Pald1 (Paladin) in Mus musculus

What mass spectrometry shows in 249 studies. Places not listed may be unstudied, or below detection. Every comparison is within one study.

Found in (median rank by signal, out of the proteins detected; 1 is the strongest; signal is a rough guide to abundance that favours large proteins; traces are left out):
  alveolar macrophages [no. 340 of 4000 (1 study)]
  liver endothelial cells [no. 510 of 4100 (1 study)]
  liver sinusoidal endothelial cells [no. 710 of 6500 (1 study)]
  spermatogonia [no. 800 of 5900 (2 studies, 590 to 1000)]
  glomerular endothelial cells [no. 770 of 4000 (1 study)]
  glomeruli [no. 1300 of 9700 (1 study)]
  cultured microglia [no. 1100 of 7000 (1 study)]
  kidney glomerulus [no. 1300 of 8800 (1 study)]
  liver-recruited macrophages [no. 1000 of 4600 (1 study)]
  microglia [no. 1200 of 6000 (9 studies, middle half 950 to 1400)]
  somites [no. 1500 of 7500 (1 study)]
  gastruloids [no. 1300 of 5000 (1 study)]
  lung [no. 1400 of 5700 (18 studies, middle half 1200 to 1600)]
  anterior presomitic mesoderm [no. 1600 of 7500 (1 study)]
  posterior presomitic mesoderm [no. 1700 of 7400 (1 study)]
  lung endothelial cells [no. 610 of 900 (1 study)]
  mesangial cells [no. 1200 of 3500 (1 study)]
  embryo head [no. 1800 of 7400 (1 study)]
  lung tumor [no. 1500 of 5000 (2 studies, 1200 to 1800)]
  forebrain [no. 1900 of 7600 (1 study)]
  embryo [no. 1700 of 5700 (1 study)]
  adipose tissue [no. 1800 of 6500 (1 study)]
  testis [no. 1900 of 7200 (5 studies, 1500 to 3700)]
  head [no. 1700 of 5800 (1 study)]
  fetal liver HSPCs [no. 1400 of 3800 (1 study)]
  CGR8 cells [no. 1800 of 6000 (1 study)]
  gonadal white adipocytes [no. 2200 of 7600 (1 study)]
  bone marrow-derived dendritic cells [no. 1300 of 2900 (2 studies, 1200 to 1500)]
  glomerulus [no. 2000 of 6100 (3 studies, 1800 to 2600)]
  immortalized macrophages [no. 1800 of 4900 (1 study)]
  bone marrow-derived dendritic cells (Mus musculus with Murine coronavirus) [no. 1300 of 2600 (1 study)]
  diaphragm [no. 2100 of 6100 (1 study)]
  mIMCD3 cells [no. 2000 of 5400 (1 study)]
  brown adipose tissue [no. 1900 of 4700 (8 studies, middle half 1500 to 2000)]
  cortical GFP-negative cells [no. 1700 of 3900 (2 studies)]
  embryonic stem cells [no. 2000 of 5000 (24 studies, middle half 1300 to 2300)]
  epididymal white adipose tissue [no. 2100 of 5900 (2 studies, 1300 to 3000)]
  bEnd.3 cells [no. 2000 of 5300 (2 studies, 1900 to 2200)]
  spinal cord macrophages [no. 2600 of 8400 (1 study)]
  sciatic nerve [no. 2400 of 6700 (4 studies, 960 to 2900)]
  cardiac outflow tract [no. 2300 of 6200 (1 study)]
  subcutaneous adipose tissue [no. 2900 of 8700 (1 study)]
  subcutaneous white adipose tissue [no. 2400 of 6100 (3 studies, 1600 to 3700)]
  pluripotent stem cells [no. 2600 of 7000 (1 study)]
  dorsal root ganglion [no. 2900 of 7900 (3 studies, 880 to 3800)]
  heart [no. 2300 of 4800 (11 studies, middle half 1900 to 3200)]
  visceral adipose tissue [no. 3200 of 8700 (1 study)]
  brain endothelial cells [no. 2800 of 6400 (2 studies, 2600 to 2900)]
  BV-2 cells [no. 2700 of 6200 (3 studies, 2700 to 4100)]
  neocortex [no. 2500 of 5100 (1 study)]
  cardiomyocytes [no. 2600 of 5800 (2 studies, 2600 to 2700)]
  splenic red pulp macrophages [no. 2800 of 6400 (1 study)]
  podocytes [no. 2600 of 5500 (2 studies, 1700 to 3500)]
  ovary [no. 3000 of 6900 (2 studies, 2800 to 3100)]
  thoracic aorta [no. 3200 of 7900 (1 study)]
  neural stem cells [no. 2900 of 6500 (2 studies, 2400 to 3400)]
  MIN6 cells [no. 3300 of 8300 (1 study)]
  hepatoma cells [no. 3400 of 8600 (1 study)]
  ML-1 cells [no. 3100 of 7100 (1 study)]
  Hepa 1-6 cells [no. 3300 of 7800 (1 study)]
  spermatocytes [no. 3200 of 7000 (1 study)]
  LM3 cells [no. 3000 of 5800 (1 study)]
  spinal cord stem cell cultures [no. 2800 of 4900 (1 study)]
  skeletal muscle [no. 3500 of 7500 (2 studies, 3000 to 3900)]
  kidney [no. 3300 of 6600 (10 studies, middle half 3100 to 3400)]
  lung neutrophils [no. 2500 of 3800 (1 study)]
  spinal cord neural stem cells [no. 2900 of 5400 (1 study)]
  liver [no. 3200 of 6400 (29 studies, middle half 2800 to 3800)]
  back skin [no. 2400 of 3600 (1 study)]
  astrocytes [no. 3400 of 6800 (2 studies, 2700 to 4100)]
  spleen [no. 3700 of 8100 (7 studies, 3000 to 4400)]
  C2C12 cells [no. 3200 of 6100 (2 studies, 2700 to 3800)]
  MH22a cells [no. 3300 of 6300 (1 study)]
  heart left ventricle [no. 3000 of 5100 (1 study)]
  retinal progenitor cells [no. 2900 of 4700 (1 study)]
  J774A.1 cells [no. 3300 of 5900 (1 study)]
  nucleus pulposus [no. 2800 of 4300 (1 study)]
  immortalized bone marrow-derived macrophages [no. 3200 of 5400 (2 studies, 2700 to 3800)]
  lung adenocarcinoma cells [no. 3300 of 5500 (1 study)]
  embryonic cerebral cortex [no. 3500 of 6200 (2 studies, 2900 to 4100)]
  B16-F10 cells [no. 3800 of 7400 (1 study)]
  bone marrow-derived macrophages [no. 3800 of 7100 (4 studies, 780 to 4000)]
  embryonic fibroblasts [no. 3700 of 6800 (7 studies, 2900 to 5200)]
  GT1-7 cells [no. 2900 of 4200 (1 study)]
  lung fibroblasts [no. 3800 of 7100 (1 study)]
  striatum [no. 4000 of 7700 (2 studies, 3400 to 4600)]
  N9 microglia [no. 3600 of 6300 (1 study)]
  left ventricle [no. 3200 of 4900 (3 studies)]
  right ventricle [no. 3200 of 4900 (2 studies, 3100 to 3400)]
  gonadal adipose tissue [no. 3700 of 6400 (1 study)]
  MEF cells [no. 3300 of 5100 (1 study)]
  neuroblastoma tumor [no. 4300 of 8200 (2 studies, 3400 to 5200)]
  soleus muscle [no. 3400 of 5100 (2 studies, 3300 to 3500)]
  brain [no. 4100 of 7500 (11 studies, middle half 3800 to 4400)]
  stomach [no. 4200 of 7700 (3 studies, 4000 to 4700)]
  cerebellum [no. 4000 of 6600 (3 studies, 3100 to 4700)]
  hippocampus [no. 4100 of 7100 (4 studies, 2600 to 4800)]
  right atrium [no. 3800 of 5500 (2 studies, 3700 to 3800)]
  thalamus [no. 4800 of 8800 (1 study)]
  colon [no. 4800 of 8800 (3 studies, 4200 to 5200)]
  IMG microglial cells [no. 4600 of 7700 (2 studies)]
  cortical astrocytes [no. 4200 of 6500 (1 study)]
  NIH-3T3 cells [no. 4300 of 6800 (1 study)]
  paw skin [no. 4500 of 6900 (2 studies, 4200 to 4800)]
  cerebral cortex [no. 5000 of 8600 (1 study)]
  primary neurons [no. 5200 of 9200 (1 study)]
  fibroblasts [no. 4900 of 7900 (1 study)]
  hippocampal neurons [no. 5400 of 8000 (1 study)]

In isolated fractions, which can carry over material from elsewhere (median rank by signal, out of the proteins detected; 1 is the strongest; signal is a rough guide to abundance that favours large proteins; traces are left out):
  dermal microvascular endothelial cells, extracellular vesicles [no. 390 of 3300 (1 study)]
  brain, extracellular vesicles [no. 700 of 3700 (1 study)]
  stem cells, chromatin [no. 880 of 4600 (1 study)]
  lung, extracellular vesicles [no. 870 of 3600 (1 study)]
  small intestinal epithelial cells, cytosol [no. 1200 of 4900 (1 study)]
  brain microvessels, microvascular fragments [no. 1700 of 9100 (1 study)]
  embryonic stem cells, nucleus [no. 1200 of 4200 (1 study)]
  gonadal white adipocytes, culture medium [no. 1700 of 6900 (1 study)]
  lung, nuclear extract [no. 1900 of 7400 (1 study)]
  embryonic stem cells, chromatin [no. 2100 of 7900 (1 study)]

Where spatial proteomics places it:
  plasma membrane (UniProt gives cytoplasm and cytosol) [E14TG2a cells]
  cytoplasm [liver]

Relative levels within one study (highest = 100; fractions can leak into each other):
  glomerular endothelial cells 100, mesangial cells 47, podocytes 25
  cultured microglia 100, microglia 55, BV-2 cells 19
  lung 100, spleen 41, subcutaneous white adipose tissue 29, gonadal adipose tissue 28, down to large intestine 14
  sciatic nerve 100, dorsal root ganglion 14, paw skin 11, dorsal spinal cord 10

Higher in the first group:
  membrane fraction of bone marrow cells from INR leukemic mice co-cultured with bone marrow endothelial cells; Compound 27 Elovl1 inhibitor (7 days) vs vehicle: 2.1× (n=3)
  mouse embryonic fibroblasts and early iPSC colonies during reprogramming with Yamanaka factors; day 3 vs day 0 of reprogramming, wild-type: 1.9× (n=3)
  mouse embryonic fibroblasts and early iPSC colonies during reprogramming with Yamanaka factors; day 3 vs day 0 of reprogramming, CYLD-deficient: 2.1× (n=3)
  hypothalamus of male diet-induced obese C57BL/6J mice; GLP-1RA vs vehicle: 2.5× (n=5)
  immortalized bone-marrow-derived macrophages from mice; extracellular lipid IVa vs extracellular Kdo2-lipid A (1 ng/mL, 24 h): 2.6× (n=3)
  cytoplasmic fraction of livers from 3-month-old C57BL/6 mice; hepatocyte-specific Atg7 knockout vs control: 1.6×
  pancreas of mice; cerulein-induced acute pancreatitis vs sham: 1.5× (n=6)
  subcutaneous white adipose tissue of adult male C57BL/6 mice; high-fat diet vs control diet: 1.5× (n=6)
  subcutaneous white adipose tissue of male C57BL/6J mice; cold (5 °C) vs thermoneutral (30 °C), 3 weeks: 1.8× (n=5)

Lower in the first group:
  bone marrow-derived macrophages differentiated in vitro with M-CSF from C57BL/6J mice; LPS (10 ng/ml, 24 h) vs untreated: 1.8× (n=4)
  brain of C57BL/6J mice; 4 weeks vs 1 week of age: 2.3× (n=9)
  epiblast-like cells differentiated for 48 h from mouse J1 embryonic stem cells vs naive mouse J1 embryonic stem cells cultured in 2i/LIF; epiblast-like cells (48 h differentiation) vs naive embryonic stem cells, both wild type: 1.9× (n=3)
  epididymal visceral white adipose tissue of mice; 4 weeks high-fat diet then 4 weeks chow vs 8 weeks regular chow: 2.2× (n=5)
  mouse embryonic stem cell-derived gastruloids; 120 h vs 0 h: 1.8× (n=3)
  medium conditioned for 24 h by gonadal white adipose tissue adipocytes from high-fat-diet-fed mice; medium from Atg7 knockout adipocytes vs medium from wild type adipocytes, both on high-fat diet: 2.1× (n=4)
  immortalized adult-derived mouse microglial (IMG) cells; LPS (24 h) vs untreated, in wild type cells: 2.1× (n=3)
  immortalized adult-derived mouse microglial (IMG) cells; LPS (24 h) vs untreated, in Kdm5b knockout cells: 1.9× (n=3)
  immortalized mouse macrophages (wild type); LPS (24 h) vs untreated: 2× (n=3)
  immortalized mouse macrophages with CRISPR MARCKS knockout; LPS (6 h) vs untreated, in MARCKS knockout cells: 1.6× (n=3)
  immortalized mouse macrophages with CRISPR MARCKS knockout; LPS (24 h) vs untreated, in MARCKS knockout cells: 2.3× (n=3)
  liver of C57BL/6J mice; 4 weeks vs 1 week of age: 1.6× (n=10)
  mouse macrophages in culture; Neisseria OMVs (50 µg/mL, 24 h) vs PBS: 1.5× (n=3)
  mouse embryonic fibroblast (MEF) cells; osmotic stress (sucrose 450 mosm/L, 24 h) vs control medium, both Bpgm knockdown: 1.8× (n=5)
  CD11b-positive microglia isolated from cerebrum of mice; APP NL-G-F knock-in vs wild type, 12 months old: 1.5× (n=3)
  in vitro cultured undifferentiated spermatogonia from mouse testis; retinoic acid (36 h) vs untreated: 1.3× (n=3)

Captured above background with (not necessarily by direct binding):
  streptavidin pull-downs of V5-FZD4-BioID from mouse bEnd.3 brain endothelial cells vs streptavidin pull-downs of GFP-BioID from mouse bEnd.3 brain endothelial cells; FZD4-BioID pull-down vs GFP-BioID pull-down: 3.9× (n=2)

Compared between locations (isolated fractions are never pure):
  Mus musculus; brain capillary fraction vs whole brain lysate: 2.3× higher (n=4)
  Mus musculus; isolated brain endothelial cells vs full brain tissue: 12× higher (n=4)
  Mus musculus; cerebellum vs frontal cortex: 1.7× higher (n=8)
  Mus musculus; GFP-positive interneurons vs GFP-negative cells, both sham: 1.7× higher (n=6)
  FACS-sorted cells from mouse embryonic stem cell-derived gastruloids; BFP-positive vs reporter-negative cells: 1.8× higher (n=3)
  FACS-sorted cells from mouse embryonic stem cell-derived gastruloids; RFP-positive vs reporter-negative cells: 1.8× higher (n=3)
  Mus musculus; liver vs brain: 1.7× higher (n=2)
  Mus musculus nuclear extract; lung vs liver, ZT7: 4.6× higher (n=3)
  Mus musculus nuclear extract; lung vs liver, ZT10: 4.9× higher (n=3)
  Mus musculus; mesangial cells vs endothelial cells: 2.1× lower (n=5)
  Mus musculus; podocytes vs endothelial cells: 4× lower (n=5)

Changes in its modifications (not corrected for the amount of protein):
  S347 phosphorylation (P70261): 3T3-L1 adipocytes differentiated in culture from fibroblasts; BCNU and auranofin (2 h) vs untreated, both stimulated with insulin: 2.2× higher (n=4)
  S347 phosphorylation (P70261): mouse 3T3-L1 adipocytes differentiated in culture; insulin (100 nM, 10 min) vs no insulin, in control cells: quantified only in control insulin (n=6)
  S347 phosphorylation (P70261): mouse 3T3-L1 adipocytes differentiated in culture; insulin (100 nM, 10 min) vs no insulin, in dexamethasone-treated cells: quantified only in dex insulin (n=4)
  S347 phosphorylation (P70261): mouse 3T3-L1 adipocytes differentiated in culture; dexamethasone vs untreated, both insulin-stimulated: 1.7× lower (n=4)
  S347 phosphorylation (P70261): mouse 3T3-L1 adipocytes differentiated in culture; TNF vs untreated, both insulin-stimulated: 1.7× lower (n=4)
  S45 phosphorylation (P70261): cortex of 4-6 week-old mice; TrkC D240A;D242A knock-in vs wild type: 1.5× lower (n=4)